## NECTIN2 Nectin cell adhesion molecule 2, Canis lupus [A0A5F4DJX9]

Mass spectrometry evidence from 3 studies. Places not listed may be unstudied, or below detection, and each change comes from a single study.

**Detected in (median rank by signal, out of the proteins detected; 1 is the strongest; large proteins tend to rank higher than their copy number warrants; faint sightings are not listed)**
endothelial colony-forming cells  rank 1600 of 7200 (1 study)
mammary tumor  rank 1100 of 2000 (1 study)

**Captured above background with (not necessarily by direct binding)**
BirA*-Afadin fusions vs BirA* alone [streptavidin pull-downs of biotinylated proteins from MDCK T23 cells]: quantified only in Afadin BioID (n=2)